== STAM Signal transducing adapter molecule 1, Macaca fascicularis ==

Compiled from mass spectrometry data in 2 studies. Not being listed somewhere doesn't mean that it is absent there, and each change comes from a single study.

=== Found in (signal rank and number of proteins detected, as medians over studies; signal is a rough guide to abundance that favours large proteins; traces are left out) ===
- cerebral cortex [no. 1200 of 5300 (1 study)]
- spinal cord [no. 1200 of 5200 (1 study)]

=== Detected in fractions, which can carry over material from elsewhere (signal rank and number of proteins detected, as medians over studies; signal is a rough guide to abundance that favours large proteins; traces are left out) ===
- cerebral cortex, synaptosomes [no. 1100 of 7900 (1 study)]